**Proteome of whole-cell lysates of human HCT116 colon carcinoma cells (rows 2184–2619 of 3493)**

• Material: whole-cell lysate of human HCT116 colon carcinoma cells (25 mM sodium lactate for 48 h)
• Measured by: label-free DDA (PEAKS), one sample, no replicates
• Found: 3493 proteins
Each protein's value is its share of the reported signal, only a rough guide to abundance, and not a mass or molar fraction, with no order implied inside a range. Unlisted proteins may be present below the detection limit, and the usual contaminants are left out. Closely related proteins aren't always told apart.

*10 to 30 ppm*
• ABCB7 – Iron-sulfur clusters transporter ABCB7, mitochondrial
• ABCC2 – ATP-binding cassette sub-family C member 2
• ABCC4 – ATP-binding cassette sub-family C member 4
• ACAA2 – 3-ketoacyl-CoA thiolase, mitochondrial
• ACSL1 – Long-chain-fatty-acid--CoA ligase 1
• ADD1 – Alpha-adducin
• ADGRE5 – Adhesion G protein-coupled receptor E5
• ADPGK – ADP-dependent glucokinase
• AGFG1 – Arf-GAP domain and FG repeat-containing protein 1
• AKR1B1 – Aldo-keto reductase family 1 member B1
• ALDH6A1 – Methylmalonate-semialdehyde/malonate-semialdehyde dehydrogenase [acylating], mitochondrial
• ALG1 – Chitobiosyldiphosphodolichol beta-mannosyltransferase
• AP1M1 – AP-1 complex subunit mu-1
• AP1M2 – AP-1 complex subunit mu-2
• AP3M1 – AP-3 complex subunit mu-1
• APOO – MICOS complex subunit MIC26
• ARGLU1 – Arginine and glutamate-rich protein 1
• ARHGAP8 – Rho GTPase-activating protein 8
• ARHGEF1 – Rho guanine nucleotide exchange factor 1
• ARL8B – ADP-ribosylation factor-like protein 8B
• ARMT1 – Damage-control phosphatase ARMT1
• ASH2L – Set1/Ash2 histone methyltransferase complex subunit ASH2
• ATOX1 – Copper transport protein ATOX1
• ATP1A2 – Sodium/potassium-transporting ATPase subunit alpha-2
• ATP2B4 – Plasma membrane calcium-transporting ATPase 4
• ATP2C1 – Calcium-transporting ATPase type 2C member 1
• ATP5MC3 – ATP synthase F(0) complex subunit C3, mitochondrial
• ATP6V0A1 – V-type proton ATPase 116 kDa subunit a 1
• ATP6V1C1 – V-type proton ATPase subunit C 1
• ATP6V1E1 – V-type proton ATPase subunit E 1
• ATPAF2 – ATP synthase mitochondrial F1 complex assembly factor 2
• ATRX – Transcriptional regulator ATRX
• AUH – Methylglutaconyl-CoA hydratase, mitochondrial
• AUP1 – Lipid droplet-regulating VLDL assembly factor AUP1
• BAG3 – BAG family molecular chaperone regulator 3
• BAIAP2 – BAR/IMD domain-containing adapter protein 2
• BCAM – Basal cell adhesion molecule
• BCKDK – Branched-chain alpha-ketoacid dehydrogenase kinase
• BDH1 – D-beta-hydroxybutyrate dehydrogenase, mitochondrial
• BDH2 – Dehydrogenase/reductase SDR family member 6
• BLVRA – Biliverdin reductase A
• BPHL – Serine hydrolase BPHL
• BPNT1 – 3'(2'),5'-bisphosphate nucleotidase 1
• BTAF1 – TATA-binding protein-associated factor 172
• BUD31 – Protein BUD31 homolog
• C19orf53 – Leydig cell tumor 10 kDa protein homolog
• C8orf82 – UPF0598 protein C8orf82
• CA2 – Carbonic anhydrase 2
• CBR4 – 3-oxoacyl-[acyl-carrier-protein] reductase
• CCDC168 – Leucine-rich repeat transmembrane protein CCDC168
• CCDC51 – Mitochondrial potassium channel
• CCDC6 – Coiled-coil domain-containing protein 6
• CCNT1 – Cyclin-T1
• CD47 – Leukocyte surface antigen CD47
• CDA – Cytidine deaminase
• CDC40 – Pre-mRNA-processing factor 17
• CDK2 – Cyclin-dependent kinase 2
• CDK5RAP3 – CDK5 regulatory subunit-associated protein 3
• CDKN2AIP – CDKN2A-interacting protein
• CDS2 – Phosphatidate cytidylyltransferase 2
• CERS6 – Ceramide synthase 6
• CFAP20 – Cilia- and flagella-associated protein 20
• CHCHD6 – MICOS complex subunit MIC25
• CHMP6 – Charged multivesicular body protein 6
• CHRAC1 – Chromatin accessibility complex protein 1
• CLINT1 – Clathrin interactor 1
• CLTB – Clathrin light chain B
• CMAS – N-acylneuraminate cytidylyltransferase
• CMC1 – COX assembly mitochondrial protein homolog
• CMC2 – COX assembly mitochondrial protein 2 homolog
• CNOT2 – CCR4-NOT transcription complex subunit 2
• COA3 – Cytochrome c oxidase assembly factor 3 homolog, mitochondrial
• COA7 – Cytochrome c oxidase assembly factor 7
• COIL – Coilin
• COL18A1 – Collagen alpha-1(XVIII) chain
• COPS5 – COP9 signalosome complex subunit 5
• COQ8A – Atypical kinase COQ8A, mitochondrial
• COX11 – Cytochrome c oxidase assembly protein COX11, mitochondrial
• CPSF4 – Cleavage and polyadenylation specificity factor subunit 4
• CPT2 – Carnitine O-palmitoyltransferase 2, mitochondrial
• CREB1 – Cyclic AMP-responsive element-binding protein 1
• CREG1 – Protein CREG1
• CRIP2 – Cysteine-rich protein 2
• CSRP1 – Cysteine and glycine-rich protein 1
• CUL4B – Cullin-4B
• CWC27 – Spliceosome-associated protein CWC27 homolog
• CWF19L1 – CWF19-like protein 1
• CXADR – Coxsackievirus and adenovirus receptor
• DAXX – Death domain-associated protein 6
• DBT – Lipoamide acyltransferase component of branched-chain alpha-keto acid dehydrogenase complex, mitochondrial
• DCUN1D1 – DCN1-like protein 1
• DDA1 – DET1- and DDB1-associated protein 1
• DDAH1 – N(G),N(G)-dimethylarginine dimethylaminohydrolase 1
• DDX31 – ATP-dependent DNA helicase DDX31
• DDX49 – Probable ATP-dependent RNA helicase DDX49
• DDX51 – ATP-dependent RNA helicase DDX51
• DDX55 – ATP-dependent RNA helicase DDX55
• DENR – Density-regulated protein
• DHX37 – Probable ATP-dependent RNA helicase DHX37
• DNAAF5 – Dynein axonemal assembly factor 5
• DNAJB6 – DnaJ homolog subfamily B member 6
• DNAJC2 – DnaJ homolog subfamily C member 2
• DNAJC5 – DnaJ homolog subfamily C member 5
• DRAP1 – Dr1-associated corepressor
• DYNC1LI2 – Cytoplasmic dynein 1 light intermediate chain 2
• DYNLRB1 – Dynein light chain roadblock-type 1
• ECSIT – Evolutionarily conserved signaling intermediate in Toll pathway, mitochondrial
• EIF1B – Eukaryotic translation initiation factor 1b
• ELMOD2 – ELMO domain-containing protein 2
• ELP1 – Elongator complex protein 1
• ENDOD1 – Endonuclease domain-containing 1 protein
• EPB41L1 – Band 4.1-like protein 1
• EPHB4 – Ephrin type-B receptor 4
• ERAL1 – GTPase Era, mitochondrial
• ERG28 – Ergosterol biosynthetic protein 28 homolog
• ERI1 – 3'-5' exoribonuclease 1
• ERLIN2 – Erlin-2
• EXOSC2 – Exosome complex component RRP4
• FAHD2B – Oxaloacetate tautomerase FAHD2B, mitochondrial
• FAM114A1 – Protein NOXP20
• FAM98A – Protein FAM98A
• FASTKD2 – FAST kinase domain-containing protein 2, mitochondrial
• FHL2 – Four and a half LIM domains protein 2
• FKBP10 – Peptidyl-prolyl cis-trans isomerase FKBP10
• FKBP8 – Peptidyl-prolyl cis-trans isomerase FKBP8
• FOXRED1 – FAD-dependent oxidoreductase domain-containing protein 1
• FRMD8 – FERM domain-containing protein 8
• FTO – Alpha-ketoglutarate-dependent dioxygenase FTO
• GALNT7 – N-acetylgalactosaminyltransferase 7
• GAMT – Guanidinoacetate N-methyltransferase
• GAPVD1 – GTPase-activating protein and VPS9 domain-containing protein 1
• GATAD2A – Transcriptional repressor p66-alpha
• GATB – Glutamyl-tRNA(Gln) amidotransferase subunit B, mitochondrial
• GATC – Glutamyl-tRNA(Gln) amidotransferase subunit C, mitochondrial
• GBE1 – 1,4-alpha-glucan-branching enzyme
• GBF1 – Golgi-specific brefeldin A-resistance guanine nucleotide exchange factor 1
• GCDH – Glutaryl-CoA dehydrogenase, mitochondrial
• GDF15 – Growth/differentiation factor 15
• GFM2 – Ribosome-releasing factor 2, mitochondrial
• GIGYF2 – GRB10-interacting GYF protein 2
• GIPC1 – PDZ domain-containing protein GIPC1
• GLIPR2 – Golgi-associated plant pathogenesis-related protein 1
• GNA11 – Guanine nucleotide-binding protein subunit alpha-11
• GNL2 – Nucleolar GTP-binding protein 2
• GNPAT – Dihydroxyacetone phosphate acyltransferase
• GOLGA2 – Golgin subfamily A member 2
• GOLGB1 – Golgin subfamily B member 1
• GOPC – Golgi-associated PDZ and coiled-coil motif-containing protein
• GRN – Progranulin
• GSTT2B – Glutathione S-transferase theta-2B
• GTF2E2 – Transcription initiation factor IIE subunit beta
• GTF2H1 – General transcription factor IIH subunit 1
• GTF3C2 – General transcription factor 3C polypeptide 2
• HBS1L – HBS1-like protein
• HDDC2 – 5'-deoxynucleotidase HDDC2
• HEXA – Beta-hexosaminidase subunit alpha
• HK2 – Hexokinase-2
• HLTF – Helicase-like transcription factor
• HMBS – Porphobilinogen deaminase
• HMGN3 – High mobility group nucleosome-binding domain-containing protein 3
• HMOX1 – Heme oxygenase 1
• HSBP1 – Heat shock factor-binding protein 1
• HSPA14 – Heat shock 70 kDa protein 14
• HSPA4L – Heat shock 70 kDa protein 4L
• HSPBP1 – Hsp70-binding protein 1
• ILKAP – Integrin-linked kinase-associated serine/threonine phosphatase 2C
• IMPA1 – Inositol monophosphatase 1
• INTS1 – Integrator complex subunit 1
• INTS13 – Integrator complex subunit 13
• IRF2BP2 – Interferon regulatory factor 2-binding protein 2
• IRS1 – Insulin receptor substrate 1
• ISG15 – Ubiquitin-like protein ISG15
• IST1 – IST1 homolog
• ISY1 – Pre-mRNA-splicing factor ISY1 homolog
• ITM2C – Integral membrane protein 2C
• KDSR – 3-ketodihydrosphingosine reductase
• KIF2A – Kinesin-like protein KIF2A
• KIFC1 – Kinesin-like protein KIFC1
• KNOP1 – Lysine-rich nucleolar protein 1
• KPNA1 – Importin subunit alpha-5
• L3MBTL3 – Lethal(3)malignant brain tumor-like protein 3
• LAMTOR2 – Ragulator complex protein LAMTOR2
• LANCL1 – Glutathione S-transferase LANCL1
• LARP4B – La-related protein 4B
• LCLAT1 – Lysocardiolipin acyltransferase 1
• LDLR – Low-density lipoprotein receptor
• LEO1 – RNA polymerase-associated protein LEO1
• LIG3 – DNA ligase 3
• LLGL1 – Lethal(2) giant larvae protein homolog 1
• LRRC1 – Leucine-rich repeat-containing protein 1
• LRWD1 – Leucine-rich repeat and WD repeat-containing protein 1
• LSM14A – Protein LSM14 homolog A
• LYPLAL1 – Lysophospholipase-like protein 1
• LYRM7 – Complex III assembly factor LYRM7
• MAGED2 – Melanoma-associated antigen D2
• MAGI1 – Membrane-associated guanylate kinase, WW and PDZ domain-containing protein 1
• MAPK1 – Mitogen-activated protein kinase 1
• MAPT – Microtubule-associated protein tau
• MARCHF5 – E3 ubiquitin-protein ligase MARCHF5
• MCFD2 – Multiple coagulation factor deficiency protein 2
• MDK – Midkine
• MDN1 – Midasin
• MEPCE – 7SK snRNA methylphosphate capping enzyme
• METTL3 – N(6)-adenosine-methyltransferase catalytic subunit METTL3
• MFGE8 – Lactadherin
• MFSD10 – Major facilitator superfamily domain-containing protein 10
• MIA3 – Transport and Golgi organization protein 1 homolog
• MMGT1 – ER membrane protein complex subunit 5
• MMUT – Methylmalonyl-CoA mutase, mitochondrial
• MRE11 – Double-strand break repair protein MRE11
• MRPL30 – Large ribosomal subunit protein uL30m
• MRPL51 – Large ribosomal subunit protein mL51
• MRPS18C – Small ribosomal subunit protein bS18m
• MRPS21 – Small ribosomal subunit protein bS21m
• MRPS24 – Small ribosomal subunit protein uS3m
• MRPS33 – Small ribosomal subunit protein mS33
• MT-ND5 – NADH-ubiquinone oxidoreductase chain 5
• MT2A – Metallothionein-2
• MTFP1 – Mitochondrial fission process protein 1
• MTOR – Serine/threonine-protein kinase mTOR
• MYH13 – Myosin-13
• NAALADL2 – Inactive N-acetylated-alpha-linked acidic dipeptidase-like protein 2
• NAE1 – NEDD8-activating enzyme E1 regulatory subunit
• NARS2 – Asparaginyl-tRNA synthetase
• NCBP2 – Nuclear cap-binding protein subunit 2
• NCBP3 – Nuclear cap-binding protein subunit 3
• NCEH1 – Neutral cholesterol ester hydrolase 1
• NDC1 – Nucleoporin NDC1
• NDUFAF3 – NADH dehydrogenase [ubiquinone] 1 alpha subcomplex assembly factor 3
• NDUFB1 – NADH dehydrogenase [ubiquinone] 1 beta subcomplex subunit 1
• NECTIN2 – Nectin-2
• NELFA – Negative elongation factor A
• NELFB – Negative elongation factor B
• NELFCD – Negative elongation factor C/D
• NENF – Neudesin
• NFIC – Nuclear factor 1 C-type
• NFXL1 – NF-X1-type zinc finger protein NFXL1
• NHERF2 – Na(+)/H(+) exchange regulatory cofactor NHE-RF2
• NHLRC2 – NHL repeat-containing protein 2
• NIF3L1 – NIF3-like protein 1
• NIT1 – Deaminated glutathione amidase
• NMD3 – 60S ribosomal export protein NMD3
• NOB1 – RNA-binding protein NOB1
• NOP10 – H/ACA ribonucleoprotein complex subunit 3
• NRAS – GTPase NRas
• NT5C2 – Cytosolic purine 5'-nucleotidase
• NT5DC2 – 5'-nucleotidase domain-containing protein 2
• NUDT2 – Bis(5'-nucleosyl)-tetraphosphatase [asymmetrical]
• NUFIP2 – FMR1-interacting protein NUFIP2
• NUP58 – Nucleoporin p58/p45
• NXN – Nucleoredoxin
• ORC5 – Origin recognition complex subunit 5
• OXSR1 – Serine/threonine-protein kinase OSR1
• PACSIN2 – Protein kinase C and casein kinase substrate in neurons protein 2
• PAPOLA – Poly(A) polymerase alpha
• PARS2 – Probable proline--tRNA ligase, mitochondrial
• PBDC1 – Protein PBDC1
• PCCA – Propionyl-CoA carboxylase alpha chain, mitochondrial
• PDLIM1 – PDZ and LIM domain protein 1
• PDS5B – Sister chromatid cohesion protein PDS5 homolog B
• PEF1 – Peflin
• PEPD – Xaa-Pro dipeptidase
• PFDN1 – Prefoldin subunit 1
• PFDN4 – Prefoldin subunit 4
• PFDN6 – Prefoldin subunit 6
• PGP – Glycerol-3-phosphate phosphatase
• PHC2 – Polyhomeotic-like protein 2
• PHLDA2 – Pleckstrin homology-like domain family A member 2
• PIN1 – Peptidyl-prolyl cis-trans isomerase NIMA-interacting 1
• PIN4 – Peptidyl-prolyl cis-trans isomerase NIMA-interacting 4
• PIP4K2C – Phosphatidylinositol 5-phosphate 4-kinase type-2 gamma
• PIP4P1 – Type 1 phosphatidylinositol 4,5-bisphosphate 4-phosphatase
• PITPNB – Phosphatidylinositol transfer protein beta isoform
• PLD3 – 5'-3' exonuclease PLD3
• PMM2 – Phosphomannomutase 2
• POLR1A – DNA-directed RNA polymerase I subunit RPA1
• POLR1D – DNA-directed RNA polymerases I and III subunit RPAC2
• POLR1E – DNA-directed RNA polymerase I subunit RPA49
• POLR2I – DNA-directed RNA polymerase II subunit RPB9
• POLR2J – DNA-directed RNA polymerase II subunit RPB11-a
• POMP – Proteasome maturation protein
• POTEE – POTE ankyrin domain family member E
• PPAT – Amidophosphoribosyltransferase
• PPFIA3 – Liprin-alpha-3
• PPP2R2A – Serine/threonine-protein phosphatase 2A 55 kDa regulatory subunit B alpha isoform
• PPP4C – Serine/threonine-protein phosphatase 4 catalytic subunit
• PPP4R3A – Serine/threonine-protein phosphatase 4 regulatory subunit 3A
• PPP5C – Serine/threonine-protein phosphatase 5
• PPWD1 – Peptidylprolyl isomerase domain and WD repeat-containing protein 1
• PREB – Guanine nucleotide-exchange factor SEC12
• PRKAR2A – cAMP-dependent protein kinase type II-alpha regulatory subunit
• PRORP – Mitochondrial ribonuclease P catalytic subunit
• PRPSAP1 – Phosphoribosyl pyrophosphate synthase-associated protein 1
• PRRC1 – Protein PRRC1
• PSMD9 – 26S proteasome non-ATPase regulatory subunit 9
• PSMG1 – Proteasome assembly chaperone 1
• PTDSS1 – Phosphatidylserine synthase 1
• PTGES – Prostaglandin E synthase
• PTGFRN – Prostaglandin F2 receptor negative regulator
• PTP4A1 – Protein tyrosine phosphatase type IVA 1
• PTP4A2 – Protein tyrosine phosphatase type IVA 2
• PTRHD1 – Putative peptidyl-tRNA hydrolase PTRHD1
• PWP1 – Periodic tryptophan protein 1 homolog
• QDPR – Dihydropteridine reductase
• QRICH1 – Transcriptional regulator QRICH1
• RAB5B – Ras-related protein Rab-5B
• RAD23A – UV excision repair protein RAD23 homolog A
• RANBP3 – Ran-binding protein 3
• RAP1A – Ras-related protein Rap-1A
• RBFOX2 – RNA binding protein fox-1 homolog 2
• RBX1 – E3 ubiquitin-protein ligase RBX1
• RDH13 – Retinol dehydrogenase 13
• RDH14 – Retinol dehydrogenase 14
• RECQL – ATP-dependent DNA helicase Q1
• REPS1 – RalBP1-associated Eps domain-containing protein 1
• REXO2 – Oligoribonuclease, mitochondrial
• RFC3 – Replication factor C subunit 3
• RHOT1 – Mitochondrial Rho GTPase 1
• RHOT2 – Mitochondrial Rho GTPase 2
• RING1 – E3 ubiquitin-protein ligase RING1
• RNF2 – E3 ubiquitin-protein ligase RING2
• RNF20 – E3 ubiquitin-protein ligase BRE1A
• ROCK2 – Rho-associated protein kinase 2
• RPE – Ribulose-phosphate 3-epimerase
• RPRD2 – Regulation of nuclear pre-mRNA domain-containing protein 2
• RPS19BP1 – Active regulator of SIRT1
• RSF1 – Remodeling and spacing factor 1
• RSU1 – Ras suppressor protein 1
• SACM1L – Phosphatidylinositol-3-phosphatase SAC1
• SAMHD1 – Deoxynucleoside triphosphate triphosphohydrolase SAMHD1
• SCO2 – Protein SCO2 homolog, mitochondrial
• SCRN1 – Secernin-1
• SDF2 – Stromal cell-derived factor 2
• SEC24B – Protein transport protein Sec24B
• SEC31A – Protein transport protein Sec31A
• SEH1L – Nucleoporin SEH1
• SEL1L – Protein sel-1 homolog 1
• SELENOF – Selenoprotein F
• SENP3 – Sentrin-specific protease 3
• SFXN4 – Sideroflexin-4
• SH3KBP1 – SH3 domain-containing kinase-binding protein 1
• SLC12A2 – Solute carrier family 12 member 2
• SLC25A12 – Electrogenic aspartate/glutamate antiporter SLC25A12, mitochondrial
• SLC27A2 – Long-chain fatty acid transport protein 2
• SLC35E1 – Solute carrier family 35 member E1
• SLC38A1 – Sodium-coupled neutral amino acid symporter 1
• SLC44A1 – Choline transporter-like protein 1
• SMARCA1 – SWI/SNF-related matrix-associated actin-dependent regulator of chromatin subfamily A member 1
• SMARCAD1 – SWI/SNF-related matrix-associated actin-dependent regulator of chromatin subfamily A containing DEAD/H box 1
• SMG1 – Serine/threonine-protein kinase SMG1
• SNAP23 – Synaptosomal-associated protein 23
• SNX1 – Sorting nexin-1
• SNX3 – Sorting nexin-3
• SNX5 – Sorting nexin-5
• SOAT1 – Sterol O-acyltransferase 1
• SP1 – Transcription factor Sp1
• SPAG9 – C-Jun-amino-terminal kinase-interacting protein 4
• SPRY4 – Protein sprouty homolog 4
• SQSTM1 – Sequestosome-1
• SRCAP – Helicase SRCAP
• SRSF4 – Serine/arginine-rich splicing factor 4
• SS18 – Protein SSXT
• SSU72 – RNA polymerase II subunit A C-terminal domain phosphatase SSU72
• STAG2 – Cohesin subunit SA-2
• STAT3 – Signal transducer and activator of transcription 3
• STRBP – Spermatid perinuclear RNA-binding protein
• SUPT4H1 – Transcription elongation factor SPT4
• SURF6 – Surfeit locus protein 6
• TAPBP – Tapasin
• TBC1D4 – TBC1 domain family member 4
• TBCB – Tubulin-folding cofactor B
• TBCD – Tubulin-specific chaperone D
• TCF7L2 – Transcription factor 7-like 2
• TFIP11 – Tuftelin-interacting protein 11
• THNSL1 – Threonine synthase-like 1
• THOC5 – THO complex subunit 5
• THYN1 – Thymocyte nuclear protein 1
• TIMM17A – Mitochondrial import inner membrane translocase subunit Tim17-A
• TIMM8A – Mitochondrial import inner membrane translocase subunit Tim8 A
• TMEM106B – Transmembrane protein 106B
• TMEM11 – Transmembrane protein 11, mitochondrial
• TMEM209 – Transmembrane protein 209
• TMX2 – Thioredoxin-related transmembrane protein 2
• TNIK – TRAF2 and NCK-interacting protein kinase
• TOP2A – DNA topoisomerase 2-alpha
• TOR1AIP2 – Torsin-1A-interacting protein 2
• TOX4 – TOX high mobility group box family member 4
• TPM2 – Tropomyosin beta chain
• TRAPPC3 – Trafficking protein particle complex subunit 3
• TRIM32 – E3 ubiquitin-protein ligase TRIM32
• TRIM33 – E3 ubiquitin-protein ligase TRIM33
• TRIM47 – E3 ubiquitin-protein ligase TRIM47
• TRMT1 – tRNA (guanine(26)-N(2))-dimethyltransferase
• TRMT112 – Multifunctional methyltransferase subunit TRM112-like protein
• TRMT5 – tRNA (guanine(37)-N(1))-methyltransferase
• TRMT6 – tRNA (adenine(58)-N(1))-methyltransferase non-catalytic subunit TRM6
• TUBG1 – Tubulin gamma-1 chain
• TUBG2 – Tubulin gamma-2 chain
• TXNRD2 – Thioredoxin reductase 2, mitochondrial
• UBAC2 – Ubiquitin-associated domain-containing protein 2
• UBE2E1 – Ubiquitin-conjugating enzyme E2 E1
• UBE2E2 – Ubiquitin-conjugating enzyme E2 E2
• UBE2E3 – Ubiquitin-conjugating enzyme E2 E3
• UBE2Z – Ubiquitin-conjugating enzyme E2 Z
• UBLCP1 – Ubiquitin-like domain-containing CTD phosphatase 1
• UBQLN4 – Ubiquilin-4
• UFSP2 – Ufm1-specific protease 2
• UQCC1 – Ubiquinol-cytochrome c reductase complex assembly factor 1
• UQCC3 – Ubiquinol-cytochrome-c reductase complex assembly factor 3
• UQCRH – Cytochrome b-c1 complex subunit 6, mitochondrial
• UROD – Uroporphyrinogen decarboxylase
• USP11 – Ubiquitin carboxyl-terminal hydrolase 11
• USP48 – Ubiquitin carboxyl-terminal hydrolase 48
• UTP25 – U3 small nucleolar RNA-associated protein 25 homolog
• VKORC1L1 – Vitamin K epoxide reductase complex subunit 1-like protein 1
• VTI1A – Vesicle transport through interaction with t-SNAREs homolog 1A
• WAC – WW domain-containing adapter protein with coiled-coil
• WAPL – Wings apart-like protein homolog
• WBP11 – WW domain-binding protein 11
• WDR26 – WD repeat-containing protein 26
• XPNPEP3 – Xaa-Pro aminopeptidase 3
• XRCC4 – DNA repair protein XRCC4
• YKT6 – Synaptobrevin homolog YKT6
• ZC3H11A – Zinc finger CCCH domain-containing protein 11A
• ZC3H4 – Zinc finger CCCH domain-containing protein 4
• ZC3HC1 – Zinc finger C3HC-type protein 1
• ZFAND1 – AN1-type zinc finger protein 1
• ZFP91 – E3 ubiquitin-protein ligase ZFP91
• ZNF326 – DBIRD complex subunit ZNF326

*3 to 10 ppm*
• ADISSP – Adipose-secreted signaling protein
• DHX16 – Pre-mRNA-splicing factor ATP-dependent RNA helicase DHX16
• EPS15L1 – Epidermal growth factor receptor substrate 15-like 1
• HEBP1 – Heme-binding protein 1
• NDRG3 – Protein NDRG3
• NOA1 – Nitric oxide-associated protein 1
• RCOR1 – REST corepressor 1